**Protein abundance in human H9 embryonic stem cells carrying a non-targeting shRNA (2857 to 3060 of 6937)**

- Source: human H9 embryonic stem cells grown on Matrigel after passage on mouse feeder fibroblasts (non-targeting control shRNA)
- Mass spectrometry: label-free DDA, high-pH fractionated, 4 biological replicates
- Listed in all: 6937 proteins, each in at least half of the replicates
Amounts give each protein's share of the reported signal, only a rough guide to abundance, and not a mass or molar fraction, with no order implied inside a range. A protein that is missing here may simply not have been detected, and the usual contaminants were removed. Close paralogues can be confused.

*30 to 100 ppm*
- Abi1
- ADAM17
- ADNP2
- ALKBH5
- AMPD2
- ANKHD1
- ANKZF1
- ANO10
- ANO6
- AP1B1
- ARFIP2
- ARHGEF18
- ARMCX1
- ARPC5
- ARRB1
- ASCC1
- ASPSCR1
- ATAD3B
- ATP5PF
- ATP6V1F
- AURKA
- BABAM1
- BAG5
- BNIP3
- BUD13
- BUD23
- C9orf78
- CA2
- CABIN1
- CAV1
- CCZ1B/CCZ1
- CDC123
- Cdc34
- CDC6
- Celf2
- CHMP4B
- CNOT11
- CNOT9
- CRABP2
- CYC1
- DAPK3
- DDX31
- DERA
- DMD
- DNAJB12
- DNAJC19
- DPH2
- DYSF
- Eif1
- ELMOD2
- EMC3
- ENPP1
- EPB41L3
- EPS8L2
- ERCC2
- ESYT2
- EXOSC1
- EXOSC7
- EXTL2
- FAF2
- FAM114A2
- FAM50A
- FASTKD1
- FKBP15
- FNBP4
- FNTA
- FSTL1
- FXR2
- Gabarapl2
- GAK
- GCLC
- GDAP1
- GDF3
- GGA1
- GM2A
- GNAO1
- GPN1
- GUF1
- GULP1
- GYG1
- HEXA
- HIRA
- HNRNPAB
- IFT74
- IGF1R
- ILKAP
- IRF3
- KDM5B
- KDM5C
- KIAA0319L
- KIF14
- KIF5B
- KPNA4
- LAMA5
- LDLRAP1
- LRIF1
- LRP1
- LRRC1
- MAL2
- MANBA
- MAP2K4
- MAP4K3
- MCCC1
- MCL1
- MED15
- METTL15
- METTL16
- MEX3A
- MFN1
- MIF
- MORF4L2
- MRPS11
- MRRF
- Msi2
- MTG1
- MTPAP
- MTPN
- MTR
- MYG1
- NAA16
- NAGLU
- NDRG3
- NDUFS8
- NEDD4L
- NEK9
- NIT1
- NOM1
- NSD2
- NUCB1
- NUMB
- OCRL
- PARK7
- PATZ1
- PDP1
- PHPT1
- Pigu
- PIH1D1
- PIP4K2C
- PITHD1
- PLBD1
- PLD2
- PLEKHO2
- PLOD3
- PNPLA4
- PPIL1
- PPME1
- PPP1R18
- PTDSS2
- PTGFRN
- PTPA
- Pura
- QRSL1
- RAB8B
- RDH14
- RIC8A
- RPL22L1
- RPUSD3
- RRP36
- RRP8
- SAMD4B
- SAR1B
- SCPEP1
- SEH1L
- SH3BGRL3
- SH3GLB1
- SH3RF1
- SIPA1L1
- SLC16A3
- SLC25A10
- SLC35B2
- SLC39A14
- SLC44A1
- SMC6
- SPOUT1
- SRC
- SREK1
- SRGAP2
- SRP19
- STRIP1
- STXBP1
- TATDN1
- TBC1D15
- TFCP2
- TIGAR
- TIPRL
- TMED1
- TMEM11
- TOR1AIP2
- TOX4
- TP53BP2
- TP53RK
- TRIP6
- TRIR
- TRMT5
- TRMT6
- TSNAX
- TTF1
- TUBGCP3
- UQCRQ
- USP47
- Vps26b
- VPS4A
- XRCC4
- ZNF512